# Cysteinyl-tRNA synthetase (APZ42_032513) in Daphnia magna

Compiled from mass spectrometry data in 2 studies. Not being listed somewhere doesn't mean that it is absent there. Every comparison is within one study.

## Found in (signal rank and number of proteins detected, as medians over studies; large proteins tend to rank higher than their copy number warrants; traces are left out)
- gut	#590 of 5000 (1 study)
- whole body	#760 of 4400 (1 study)
- whole organism	#820 of 2300 (1 study)